Equus caballus SPTBN1 (Spectrin beta chain)

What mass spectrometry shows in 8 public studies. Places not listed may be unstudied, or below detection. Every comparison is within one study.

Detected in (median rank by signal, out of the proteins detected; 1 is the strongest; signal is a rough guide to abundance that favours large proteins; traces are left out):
myofibroblasts	no. 60 of 3200 (1 study)
right ventricle	no. 120 of 4600 (1 study)
dental pulp	no. 67 of 880 (1 study)
deep digital flexor tendon	no. 230 of 3900 (1 study)
superficial digital flexor tendon	no. 250 of 4600 (1 study)
common digital extensor tendon	no. 260 of 3800 (1 study)
right atrium	no. 350 of 3900 (2 studies, 72 to 620)
left ventricle	no. 410 of 3600 (2 studies, 150 to 660)
left atrium	no. 560 of 3100 (3 studies, 95 to 560)
endometrium	no. 540 of 2000 (1 study)

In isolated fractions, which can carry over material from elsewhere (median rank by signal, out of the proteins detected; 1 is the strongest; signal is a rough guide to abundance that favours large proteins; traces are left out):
superficial digital flexor tendon, interfascicular matrix	no. 41 of 370 (1 study)